Zfp729b (AA987161 protein) in Mus musculus

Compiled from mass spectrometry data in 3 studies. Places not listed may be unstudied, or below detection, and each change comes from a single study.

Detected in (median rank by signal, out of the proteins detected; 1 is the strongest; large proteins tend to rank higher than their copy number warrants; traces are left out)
IMG microglial cells: no. 5500 of 8100 (1 study)
fibroblasts: no. 5400 of 7900 (1 study)

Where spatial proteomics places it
cytoplasm: liver

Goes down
Kdm5b knockout pool vs wild type — immortalized adult-derived mouse microglial (IMG) cells — 1.6x (n=3)